Homo sapiens Zinc finger protein 28 (ZNF28)

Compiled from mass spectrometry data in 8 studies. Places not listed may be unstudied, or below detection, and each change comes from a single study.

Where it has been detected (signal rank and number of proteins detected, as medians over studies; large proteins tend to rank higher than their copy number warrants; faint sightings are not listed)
  SEM cells | #4600 of 8100 (1 study)
  Flp-In T-REx 293 cells | #5200 of 8300 (1 study)

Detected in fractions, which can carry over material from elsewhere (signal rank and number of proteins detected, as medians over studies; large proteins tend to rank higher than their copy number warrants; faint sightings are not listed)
  HEK293T cells, microsomes | #400 of 5600 (1 study)

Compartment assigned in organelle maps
  high-density nucleosol, including ribosome | HCC827 cells, MCF7 cells, NCI-H322 cells, U251 cells
  nucleus | NCI-H1975 cells, NCI-H2009 cells

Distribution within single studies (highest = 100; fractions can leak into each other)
  MCF7 cells 100, CAL-51 cells 74, HCC38 cells 73, HCC1143 cells 72, down to MDA-MB-157 cells 47
  fractions of HEK293T cells: microsomes 100, SEC61b-positive ER membrane vesicles 50, whole 41

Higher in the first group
  differentiation for 10 days vs undifferentiated, wild type, in human SH-SY5Y neuroblastoma cells: quantified only in WT differentiated 10 (n=3)

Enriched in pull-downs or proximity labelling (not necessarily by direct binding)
  TurboID-TRIM52 pull-down vs TurboID-EGFP pull-down, both with epoxomicin, in streptavidin pull-downs of biotinylated proteins from human RKO cells expressing TurboID-TRIM52 vs streptavidin pull-downs of biotinylated proteins from human RKO cells expressing TurboID-EGFP: 6.4× (n=3)

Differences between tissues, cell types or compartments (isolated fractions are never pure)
  microsomes vs cell lysate, in human HEK293T cells expressing cleavable epitope-tagged SEC61b: 2.4× higher (n=3)